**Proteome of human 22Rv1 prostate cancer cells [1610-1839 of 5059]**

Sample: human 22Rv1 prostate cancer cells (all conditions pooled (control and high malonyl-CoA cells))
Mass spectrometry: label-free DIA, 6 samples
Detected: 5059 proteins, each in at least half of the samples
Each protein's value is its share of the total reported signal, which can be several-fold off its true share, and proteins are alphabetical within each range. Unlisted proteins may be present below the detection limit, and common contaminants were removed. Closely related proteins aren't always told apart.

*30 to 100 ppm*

| gene | protein name |
| --- | --- |
| ABCA2 | ATP-binding cassette sub-family A member 2 |
| ABHD14B | Putative protein-lysine deacylase ABHD14B |
| ABI1 | Abl interactor 1 |
| ACAT2 | Acetyl-CoA acetyltransferase, cytosolic |
| ADPGK | ADP-dependent glucokinase |
| ADSS2 | Adenylosuccinate synthetase isozyme 2 |
| AIP | AH receptor-interacting protein |
| AKAP8L | A-kinase anchor protein 8-like |
| AKR1B1 | Aldo-keto reductase family 1 member B1 |
| ALDH1B1 | Aldehyde dehydrogenase X, mitochondrial |
| ALDH5A1 | Succinate-semialdehyde dehydrogenase, mitochondrial |
| ANLN | Anillin |
| ANPEP | Aminopeptidase N |
| AP2A2 | AP-2 complex subunit alpha-2 |
| APRT | Adenine phosphoribosyltransferase |
| ARF4 | ADP-ribosylation factor 4 |
| ARL8A | ADP-ribosylation factor-like protein 8A |
| ASCC3 | Activating signal cointegrator 1 complex subunit 3 |
| ATAD2 | ATPase family AAA domain-containing protein 2 |
| ATP6V0A1 | V-type proton ATPase 116 kDa subunit a 1 |
| ATRX | Transcriptional regulator ATRX |
| B2M | Beta-2-microglobulin |
| BAG3 | BAG family molecular chaperone regulator 3 |
| BPNT1 | 3'(2'),5'-bisphosphate nucleotidase 1 |
| BRD2 | Bromodomain-containing protein 2 |
| BTAF1 | TATA-binding protein-associated factor 172 |
| CACNA2D1 | Voltage-dependent calcium channel subunit alpha-2/delta-1 |
| CCDC51 | Mitochondrial potassium channel |
| CCNT1 | Cyclin-T1 |
| CDA | Cytidine deaminase |
| CDKN2A/CDKN2B | Cyclin-dependent kinase inhibitor 2A |
| CEP170 | Centrosomal protein of 170 kDa |
| CERS2 | Ceramide synthase 2 |
| CHD1 | Chromodomain-helicase-DNA-binding protein 1 |
| CIAO1 | Probable cytosolic iron-sulfur protein assembly protein CIAO1 |
| CIAPIN1 | Anamorsin |
| CLASP1 | CLIP-associating protein 1 |
| CMAS | N-acylneuraminate cytidylyltransferase |
| CMPK1 | UMP-CMP kinase |
| CNDP2 | Cytosolic non-specific dipeptidase |
| COQ9 | Ubiquinone biosynthesis protein COQ9, mitochondrial |
| COTL1 | Coactosin-like protein |
| CPOX | Oxygen-dependent coproporphyrinogen-III oxidase, mitochondrial |
| CPSF2 | Cleavage and polyadenylation specificity factor subunit 2 |
| CSTF3 | Cleavage stimulation factor subunit 3 |
| CTBP2 | C-terminal-binding protein 2 |
| CTH | Cystathionine gamma-lyase |
| CYB5A | Cytochrome b5 |
| DAP3 | Small ribosomal subunit protein mS29 |
| DBT | Lipoamide acyltransferase component of branched-chain alpha-keto acid dehydrogenase complex, mitochondrial |
| DDT/DDTL | D-dopachrome decarboxylase |
| DDX19A | ATP-dependent RNA helicase DDX19A |
| DDX20 | Probable ATP-dependent RNA helicase DDX20 |
| DHX16 | Pre-mRNA-splicing factor ATP-dependent RNA helicase DHX16 |
| DHX29 | ATP-dependent RNA helicase DHX29 |
| DHX38 | Pre-mRNA-splicing factor ATP-dependent RNA helicase PRP16 |
| DNAJA3 | DnaJ homolog subfamily A member 3, mitochondrial |
| DNAJB1 | DnaJ homolog subfamily B member 1 |
| DNAJC2 | DnaJ homolog subfamily C member 2 |
| DNPH1 | 5-hydroxymethyl-dUMP N-hydrolase |
| DRG1 | Developmentally-regulated GTP-binding protein 1 |
| EHD1 | EH domain-containing protein 1 |
| EIF4A2 | Eukaryotic initiation factor 4A-II |
| EMC1 | ER membrane protein complex subunit 1 |
| EPB41L2 | Band 4.1-like protein 2 |
| EPHB4 | Ephrin type-B receptor 4 |
| EPS8 | Epidermal growth factor receptor kinase substrate 8 |
| ERBIN | Erbin |
| ETHE1 | Persulfide dioxygenase ETHE1, mitochondrial |
| EXOC4 | Exocyst complex component 4 |
| EXOSC4 | Exosome complex component RRP41 |
| FARP1 | FERM, ARHGEF and pleckstrin domain-containing protein 1 |
| FBN2 | Fibrillin-2 |
| FKBP5 | Peptidyl-prolyl cis-trans isomerase FKBP5 |
| FLYWCH2 | FLYWCH family member 2 |
| FTO | Alpha-ketoglutarate-dependent dioxygenase FTO |
| GALE | UDP-glucose 4-epimerase |
| GBE1 | 1,4-alpha-glucan-branching enzyme |
| GCLM | Glutamate--cysteine ligase regulatory subunit |
| GNAI3 | Guanine nucleotide-binding protein G(i) subunit alpha-3 |
| GNE | Bifunctional UDP-N-acetylglucosamine 2-epimerase/N-acetylmannosamine kinase |
| GNPDA1 | Glucosamine-6-phosphate deaminase 1 |
| GNPNAT1 | Glucosamine 6-phosphate N-acetyltransferase |
| GOLGA4 | Golgin subfamily A member 4 |
| GPKOW | G-patch domain and KOW motifs-containing protein |
| GPRC5A | Retinoic acid-induced protein 3 |
| GSTK1 | Glutathione S-transferase kappa 1 |
| GTF2F2 | General transcription factor IIF subunit 2 |
| GTF3C1 | General transcription factor 3C polypeptide 1 |
| H1-1 | Histone H1.1 |
| HACD2 | Very-long-chain (3R)-3-hydroxyacyl-CoA dehydratase 2 |
| HIP1 | Huntingtin-interacting protein 1 |
| HSPA14 | Heat shock 70 kDa protein 14 |
| IBTK | Inhibitor of Bruton tyrosine kinase |
| IDH3B | Isocitrate dehydrogenase [NAD] subunit beta, mitochondrial |
| IFITM3/IFITM1/IFITM2 | Interferon-induced transmembrane protein 3 |
| INPPL1 | Phosphatidylinositol 3,4,5-trisphosphate 5-phosphatase 2 |
| KIF23 | Kinesin-like protein KIF23 |
| KIF2A | Kinesin-like protein KIF2A |
| LAMP1 | Lysosome-associated membrane glycoprotein 1 |
| LAS1L | Ribosomal biogenesis protein LAS1L |
| LBR | Delta(14)-sterol reductase LBR |
| LPP | Lipoma-preferred partner |
| LSM14A | Protein LSM14 homolog A |
| LSM4 | U6 snRNA-associated Sm-like protein LSm4 |
| MAN1B1 | Endoplasmic reticulum mannosyl-oligosaccharide 1,2-alpha-mannosidase |
| MAP2K2 | Dual specificity mitogen-activated protein kinase kinase 2 |
| MCCC2 | Methylcrotonoyl-CoA carboxylase beta chain, mitochondrial |
| MCFD2 | Multiple coagulation factor deficiency protein 2 |
| ME2 | NAD-dependent malic enzyme, mitochondrial |
| MESD | LRP chaperone MESD |
| MISP | Mitotic interactor and substrate of PLK1 |
| MOV10 | Helicase MOV-10 |
| MRPL10 | Large ribosomal subunit protein uL10m |
| MRPL45 | Large ribosomal subunit protein mL45 |
| MRPS18B | Small ribosomal subunit protein mS40 |
| MRPS23 | Small ribosomal subunit protein mS23 |
| MRPS31 | Small ribosomal subunit protein mS31 |
| MRPS34 | Small ribosomal subunit protein mS34 |
| MTAP | S-methyl-5'-thioadenosine phosphorylase |
| MVP | Major vault protein |
| MYO18A | Unconventional myosin-XVIIIa |
| MYO5A | Unconventional myosin-Va |
| NAPA | Alpha-soluble NSF attachment protein |
| NAPRT | Nicotinate phosphoribosyltransferase |
| NAXE | NAD(P)H-hydrate epimerase |
| NDUFB5 | NADH dehydrogenase [ubiquinone] 1 beta subcomplex subunit 5, mitochondrial |
| NELFCD | Negative elongation factor C/D |
| NOL10 | Nucleolar protein 10 |
| NSFL1C | NSFL1 cofactor p47 |
| NUDCD1 | NudC domain-containing protein 1 |
| NUP43 | Nucleoporin Nup43 |
| OGFOD1 | Prolyl 3-hydroxylase OGFOD1 |
| PAIP1 | Polyadenylate-binding protein-interacting protein 1 |
| PARN | Poly(A)-specific ribonuclease PARN |
| PAWR | PRKC apoptosis WT1 regulator protein |
| PCF11 | Pre-mRNA cleavage complex 2 protein Pcf11 |
| PDE3A | cGMP-inhibited 3',5'-cyclic phosphodiesterase 3A |
| PDHX | Pyruvate dehydrogenase protein X component, mitochondrial |
| PEG10 | Retrotransposon-derived protein PEG10 |
| PHF5A | PHD finger-like domain-containing protein 5A |
| PIGS | GPI-anchor transamidase component PIGS |
| PKP3 | Plakophilin-3 |
| PODXL | Podocalyxin |
| POLA1 | DNA polymerase alpha catalytic subunit |
| POLR2H | DNA-directed RNA polymerases I, II, and III subunit RPABC3 |
| PPFIBP1 | Liprin-beta-1 |
| PPIL1 | Peptidyl-prolyl cis-trans isomerase-like 1 |
| PPME1 | Protein phosphatase methylesterase 1 |
| PPP1CB | Serine/threonine-protein phosphatase PP1-beta catalytic subunit |
| PPP1R13L | RelA-associated inhibitor |
| PPP1R14B | Protein phosphatase 1 regulatory subunit 14B |
| PPP1R8 | Nuclear inhibitor of protein phosphatase 1 |
| PQBP1 | Polyglutamine-binding protein 1 |
| PRKCA | Protein kinase C alpha type |
| PRPSAP1 | Phosphoribosyl pyrophosphate synthase-associated protein 1 |
| PSMB2 | Proteasome subunit beta type-2 |
| PSMD10 | 26S proteasome non-ATPase regulatory subunit 10 |
| PSMD8 | 26S proteasome non-ATPase regulatory subunit 8 |
| PTBP3 | Polypyrimidine tract-binding protein 3 |
| PTP4A1 | Protein tyrosine phosphatase type IVA 1 |
| PTPRS | Receptor-type tyrosine-protein phosphatase S |
| PUM1 | Pumilio homolog 1 |
| PWP2 | Periodic tryptophan protein 2 homolog |
| RAB11FIP1 | Rab11 family-interacting protein 1 |
| RAB35 | Ras-related protein Rab-35 |
| RAB3GAP2 | Rab3 GTPase-activating protein non-catalytic subunit |
| RALA | Ras-related protein Ral-A |
| RAVER1 | Ribonucleoprotein PTB-binding 1 |
| RCL1 | RNA 3'-terminal phosphate cyclase-like protein |
| REEP5 | Receptor expression-enhancing protein 5 |
| RFC1 | Replication factor C subunit 1 |
| RIF1 | Telomere-associated protein RIF1 |
| ROCK2 | Rho-associated protein kinase 2 |
| RPF2 | Ribosome production factor 2 homolog |
| RPRD2 | Regulation of nuclear pre-mRNA domain-containing protein 2 |
| RPS27L | Ribosomal protein eS27-like |
| RRP1 | Ribosomal RNA processing protein 1 homolog A |
| SAFB2 | Scaffold attachment factor B2 |
| SAR1A | Small COPII coat GTPase SAR1A |
| SARS2 | Serine--tRNA ligase, mitochondrial |
| SCAF11 | Protein SCAF11 |
| SDF4 | 45 kDa calcium-binding protein |
| SDHAF2 | Succinate dehydrogenase assembly factor 2, mitochondrial |
| SDHC | Succinate dehydrogenase cytochrome b560 subunit, mitochondrial |
| SEC61A1 | Protein transport protein Sec61 subunit alpha isoform 1 |
| SELENBP1 | Methanethiol oxidase |
| SHTN1 | Shootin-1 |
| SKIC8 | Superkiller complex protein 8 |
| SLC27A2 | Long-chain fatty acid transport protein 2 |
| SLC2A1 | Solute carrier family 2, facilitated glucose transporter member 1 |
| SLK | STE20-like serine/threonine-protein kinase |
| SMARCB1 | SWI/SNF-related matrix-associated actin-dependent regulator of chromatin subfamily B member 1 |
| SMARCE1 | SWI/SNF-related matrix-associated actin-dependent regulator of chromatin subfamily E member 1 |
| SMNDC1 | Survival of motor neuron-related-splicing factor 30 |
| SPAG9 | C-Jun-amino-terminal kinase-interacting protein 4 |
| SRSF6 | Serine/arginine-rich splicing factor 6 |
| STIM1 | Stromal interaction molecule 1 |
| STK24 | Serine/threonine-protein kinase 24 |
| STXBP3 | Syntaxin-binding protein 3 |
| SUCLA2 | Succinate--CoA ligase [ADP-forming] subunit beta, mitochondrial |
| SULT1A4/SULT1A3 | Sulfotransferase 1A4 |
| SUMO1/SUMO1P1 | Small ubiquitin-related modifier 1 |
| SUN1 | SUN domain-containing protein 1 |
| SUN2 | SUN domain-containing protein 2 |
| TANGO6 | Transport and Golgi organization protein 6 homolog |
| TEX10 | Testis-expressed protein 10 |
| THOC1 | THO complex subunit 1 |
| THOP1 | Thimet oligopeptidase |
| TLE3 | Transducin-like enhancer protein 3 |
| TMEM165 | Putative divalent cation/proton antiporter TMEM165 |
| TOE1 | Target of EGR1 protein 1 |
| TRRAP | Transformation/transcription domain-associated protein |
| TST | Thiosulfate sulfurtransferase |
| TTC9C | Tetratricopeptide repeat protein 9C |
| TUBGCP2 | Gamma-tubulin complex component 2 |
| TXNRD2 | Thioredoxin reductase 2, mitochondrial |
| UCHL3 | Ubiquitin carboxyl-terminal hydrolase isozyme L3 |
| UNC13D | Protein unc-13 homolog D |
| USP39 | Ubiquitin carboxyl-terminal hydrolase 39 |
| UTP4 | U3 small nucleolar RNA-associated protein 4 homolog |
| VPS29 | Vacuolar protein sorting-associated protein 29 |
| WDR18 | WD repeat-containing protein 18 |
| WDR33 | pre-mRNA 3' end processing protein WDR33 |
| WDR44 | WD repeat-containing protein 44 |
| WNK1 | Serine/threonine-protein kinase WNK1 |
| XRCC1 | DNA repair protein XRCC1 |
| ZC3H15 | Zinc finger CCCH domain-containing protein 15 |
| ZC3H18 | Zinc finger CCCH domain-containing protein 18 |
| ZFC3H1 | Zinc finger C3H1 domain-containing protein |